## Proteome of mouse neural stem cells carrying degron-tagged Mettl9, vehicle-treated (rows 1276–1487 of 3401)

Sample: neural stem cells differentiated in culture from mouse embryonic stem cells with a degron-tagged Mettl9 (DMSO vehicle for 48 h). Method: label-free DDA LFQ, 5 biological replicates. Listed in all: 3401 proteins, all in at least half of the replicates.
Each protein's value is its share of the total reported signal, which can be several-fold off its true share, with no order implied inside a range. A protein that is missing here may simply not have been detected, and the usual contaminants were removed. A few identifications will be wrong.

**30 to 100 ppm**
Acot7 (Cytosolic acyl coenzyme A thioester hydrolase); Adpgk (ADP-dependent glucokinase); Adrm1 (Proteasomal ubiquitin receptor ADRM1); Afg3l2 (Mitochondrial inner membrane m-AAA protease component AFG3L2); Agps (Alkyldihydroxyacetonephosphate synthase, peroxisomal); Akap12 (A-kinase anchor protein 12); Aldh4a1 (Delta-1-pyrroline-5-carboxylate dehydrogenase, mitochondrial); Ap1g1 (AP-1 complex subunit gamma-1); Arl8b (ADP-ribosylation factor-like protein 8B); Atp6v1h (V-type proton ATPase subunit H).
Atxn2 (Ataxin-2); Bin1 (Myc box-dependent-interacting protein 1); Cald1 (Caldesmon 1); Capza1 (F-actin-capping protein subunit alpha-1); Cars1 (Cysteine--tRNA ligase, cytoplasmic); Ccar1 (Cell division cycle and apoptosis regulator protein 1); Ccar2 (Cell cycle and apoptosis regulator protein 2); Ccdc47 (PAT complex subunit CCDC47); Cdca2 (Cell division cycle-associated protein 2); Cherp (Calcium homeostasis endoplasmic reticulum protein).
Chlsn (Cholesin); Chordc1 (Cysteine and histidine-rich domain-containing protein 1); Cks2 (Cyclin-dependent kinases regulatory subunit 2); Clasp1 (CLIP-associating protein 1); Cope (Coatomer subunit epsilon); Cops7b (COP9 signalosome complex subunit 7b); Cops8 (COP9 signalosome complex subunit 8); Copz1 (Coatomer subunit zeta-1); Cpne1 (Copine-1); Creb1/Crem (Cyclic AMP-responsive element-binding protein 1).
Crkl (Crk-like protein); Csnk2a2 (Casein kinase II subunit alpha'); Cstf2 (Cleavage stimulation factor subunit 2); Ctnnd1 (Catenin delta-1); Cul1 (Cullin-1); Dck (Deoxycytidine kinase); Ddah1 (N(G),N(G)-dimethylarginine dimethylaminohydrolase 1); Ddx23 (Probable ATP-dependent RNA helicase DDX23); Ddx3y (ATP-dependent RNA helicase DDX3Y); Ddx56 (Probable ATP-dependent RNA helicase DDX56).
Dtymk (Thymidylate kinase); Dynlrb1 (Dynein light chain roadblock-type 1); Ebna1bp2 (Probable rRNA-processing protein EBP2); Ecpas (Proteasome adapter and scaffold protein ECM29); Edc4 (Enhancer of mRNA-decapping protein 4); Eif2a (Eukaryotic translation initiation factor 2A); Elac2 (Zinc phosphodiesterase ELAC protein 2); Elp3 (Elongator complex protein 3); Emb (Embigin); Emc8 (ER membrane protein complex subunit 8).
Ergic1 (Endoplasmic reticulum-Golgi intermediate compartment protein 1); Erp44 (Endoplasmic reticulum resident protein 44); Fam50a (Protein FAM50A); Fdft1 (Squalene synthase); Fkbp8 (Peptidyl-prolyl cis-trans isomerase FKBP8); Flnb (Filamin-B); Fxr2 (RNA-binding protein FXR2); Galk1 (Galactokinase); Gigyf2 (GRB10-interacting GYF protein 2); Git1 (ARF GTPase-activating protein GIT1).
Gls (Glutaminase kidney isoform, mitochondrial); Gnas (Guanine nucleotide-binding protein G(s) subunit alpha isoforms short); Golm1 (Golgi membrane protein 1); Gpc4 (Glypican-4); Gtf2e2 (General transcription factor IIE subunit 2); Hacd3 (Very-long-chain (3R)-3-hydroxyacyl-CoA dehydratase 3); Hells (Lymphocyte-specific helicase); Hexim1 (Protein HEXIM1); Hmox2 (Heme oxygenase 2); Hnrnpul1 (Heterogeneous nuclear ribonucleoprotein U-like protein 1).
Hspa14 (Heat shock 70 kDa protein 14); Ide (Insulin-degrading enzyme); Idh3b (Isocitrate dehydrogenase); Ift81 (Intraflagellar transport protein 81 homolog); Ilkap (Integrin-linked kinase-associated serine/threonine phosphatase 2C); Ipo4 (Importin-4); Jam3 (Junctional adhesion molecule C); Jmjd6 (Bifunctional arginine demethylase and lysyl-hydroxylase JMJD6); Larp4 (La-related protein 4); Lgals1 (Galectin-1).
Lrrc40 (Leucine-rich repeat-containing protein 40); Map2k1 (Dual specificity mitogen-activated protein kinase kinase 1); Map2k4 (Dual specificity mitogen-activated protein kinase kinase 4); Map4k5 (Mitogen-activated protein kinase kinase kinase kinase 5); Mcrip1 (Mapk-regulated corepressor-interacting protein 1); Mesd (LRP chaperone MESD); Metap1 (Methionine aminopeptidase 1); Metap2 (Methionine aminopeptidase 2); Mettl1 (tRNA (guanine-N(7)-)-methyltransferase); Mia3 (Transport and Golgi organization protein 1 homolog).
Mix23 (Protein MIX23); Morf4l2 (Mortality factor 4-like protein 2); Mrps22 (Small ribosomal subunit protein mS22); Mta1 (Metastasis-associated protein MTA1); Mycbp (c-Myc-binding protein); Naa25 (N-alpha-acetyltransferase 25, NatB auxiliary subunit); Nans (N-acetylneuraminate-9-phosphate synthase); Ncbp2 (Nuclear cap-binding protein subunit 2); Ncoa5 (Nuclear receptor coactivator 5); Ndufa10 (NADH dehydrogenase [ubiquinone] 1 alpha subcomplex subunit 10, mitochondrial).
Ndufa8 (NADH dehydrogenase [ubiquinone] 1 alpha subcomplex subunit 8); Ndufa9 (NADH dehydrogenase [ubiquinone] 1 alpha subcomplex subunit 9, mitochondrial); Ndufb6 (NADH dehydrogenase [ubiquinone] 1 beta subcomplex subunit 6); Ndufs6 (NADH dehydrogenase [ubiquinone] iron-sulfur protein 6, mitochondrial); Nle1 (Notchless protein homolog 1); Nmd3 (60S ribosomal export protein NMD3); Nop16 (Nucleolar protein 16); Nudcd3 (NudC domain-containing protein 3); Nudt5 (ADP-sugar pyrophosphatase); Nufip2 (FMR1-interacting protein NUFIP2).
Nup153 (Nuclear pore complex protein Nup153); Nup205 (Nucleoporin 205); Nup35 (Nucleoporin NUP35); Nup50 (Nuclear pore complex protein Nup50); Nup54 (Nuclear pore complex protein Nup54); Nup98 (Nuclear pore complex protein Nup98-Nup96); Nxf1 (Nuclear RNA export factor 1); Ociad1 (OCIA domain-containing protein 1); Ogt (UDP-N-acetylglucosamine--peptide N-acetylglucosaminyltransferase 110 kDa subunit); Oxsr1 (Serine/threonine-protein kinase OSR1).
Pacsin2 (Protein kinase C and casein kinase substrate in neurons protein 2); Pak1ip1 (p21-activated protein kinase-interacting protein 1); Pdcl3 (Phosducin-like protein 3); Picalm (Phosphatidylinositol-binding clathrin assembly protein); Pitpnb (Phosphatidylinositol transfer protein beta isoform); Pitrm1 (Presequence protease, mitochondrial); Pmvk (Phosphomevalonate kinase); Poldip3 (Polymerase delta-interacting protein 3); Polr2a (DNA-directed RNA polymerase II subunit RPB1); Polr2b (DNA-directed RNA polymerase II subunit RPB2).
Ppp1cb (Serine/threonine-protein phosphatase PP1-beta catalytic subunit); Ppp2r5d (Serine/threonine-protein phosphatase 2A 56 kDa regulatory subunit); Ppp3cb/Ppp3ca (Serine/threonine-protein phosphatase 2B catalytic subunit beta isoform); Ppp4c (Serine/threonine-protein phosphatase 4 catalytic subunit); Ppp4r3a (Serine/threonine-protein phosphatase 4 regulatory subunit 3A); Ppp6r3 (Serine/threonine-protein phosphatase 6 regulatory subunit 3); Pqbp1 (Polyglutamine-binding protein 1); Prkar1a (cAMP-dependent protein kinase type I-alpha regulatory subunit); Psrc1 (Proline/serine-rich coiled-coil protein 1); Ptp4a2/Ptp4a1 (Protein tyrosine phosphatase type IVA 2).
Pum1 (Pumilio homolog 1); Rab5a (Ras-related protein Rab-5A); Rad50 (DNA repair protein RAD50); Rbm17 (Splicing factor 45); Rnmt (mRNA cap guanine-N(7) methyltransferase); Rnps1 (RNA-binding protein with serine-rich domain 1); RO60 (RNA-binding protein Ro60); Rprd1b (Regulation of nuclear pre-mRNA domain-containing protein 1B); Rrp12 (RRP12-like protein); Rtf1 (RNA polymerase-associated protein RTF1 homolog).
Sall4 (Sal-like protein 4); Sccpdh (Saccharopine dehydrogenase-like oxidoreductase); Scrn1 (Secernin-1); Sdhb (Succinate dehydrogenase [ubiquinone] iron-sulfur subunit, mitochondrial); Sec22b (Vesicle-trafficking protein SEC22b); Septin6 (Septin-6); Sfr1 (Swi5-dependent recombination DNA repair protein 1 homolog); Sin3a (Paired amphipathic helix protein Sin3a); Skic8 (Superkiller complex protein 8); Slc16a3 (Monocarboxylate transporter 4).
Slc25a1 (Tricarboxylate transport protein, mitochondrial); Slc3a2 (Amino acid transporter heavy chain SLC3A2); Smad2 (Mothers against decapentaplegic homolog 2); Smap1 (Stromal membrane-associated protein 1); Smarca4 (SWI/SNF-related matrix-associated actin-dependent regulator of chromatin subfamily A member 4); Smarcd1 (SWI/SNF-related matrix-associated actin-dependent regulator of chromatin subfamily D member 1); Smarce1 (SWI/SNF-related matrix-associated actin-dependent regulator of chromatin subfamily E member 1); Snrpn/Snrpb (Small nuclear ribonucleoprotein-associated protein N); Spata31h1 (SPATA31 subfamily H member 1); Spc24 (Kinetochore protein Spc24).
Spcs1 (Signal peptidase complex subunit 1); Spr (Sepiapterin reductase); Srp14 (Signal recognition particle 14 kDa protein); Srp54 (Signal recognition particle subunit SRP54); Srp68 (Signal recognition particle subunit SRP68); Srsf10 (Serine/arginine-rich splicing factor 10); Ssbp1 (Single-stranded DNA-binding protein, mitochondrial); Ssr1 (Translocon-associated protein subunit alpha); Stn1 (CST complex subunit STN1); Stt3b (Dolichyl-diphosphooligosaccharide--protein glycosyltransferase subunit STT3B).
Suclg2 (Succinate--CoA ligase [GDP-forming] subunit beta, mitochondrial); Supt6h (Transcription elongation factor SPT6); Swi5 (DNA repair protein SWI5 homolog); Sympk (Symplekin); Tial1 (Nucleolysin TIAR); Tmed10 (Transmembrane emp24 domain-containing protein 10); Tmed2 (Transmembrane emp24 domain-containing protein 2); Tmed9 (Transmembrane emp24 domain-containing protein 9); Tmem11 (Transmembrane protein 11, mitochondrial); Tomm22 (Mitochondrial import receptor subunit TOM22 homolog).
Tomm40 (Mitochondrial import receptor subunit TOM40 homolog); Tp53bp1 (TP53-binding protein 1); Trmt5 (tRNA (guanine(37)-N(1))-methyltransferase); Tsc22d1 (TSC22 domain family protein 1); Tuba8 (Tubulin alpha-8 chain); Tubb4a (Tubulin beta-4A chain); Tubg1/Tubg2 (Tubulin gamma-1 chain); Txndc9 (Thioredoxin domain-containing protein 9); Ube4b (Ubiquitin conjugation factor E4 B); Ubl7 (Ubiquitin-like protein 7).
Ublcp1 (Ubiquitin-like domain-containing CTD phosphatase 1); Ubqln4 (Ubiquilin-4); Ubtf (Nucleolar transcription factor 1); Ufm1 (Ubiquitin-fold modifier 1); Ugdh (UDP-glucose 6-dehydrogenase); Upp1 (Uridine phosphorylase 1); Uso1 (General vesicular transport factor p115); Utp6 (U3 small nucleolar RNA-associated protein 6 homolog); Wdr5 (WD repeat-containing protein 5); Wdr6 (tRNA (34-2'-O)-methyltransferase regulator WDR6).
Xpnpep1 (Xaa-Pro aminopeptidase 1); Zwint (Outer kinetochore KNL1 complex subunit ZWINT).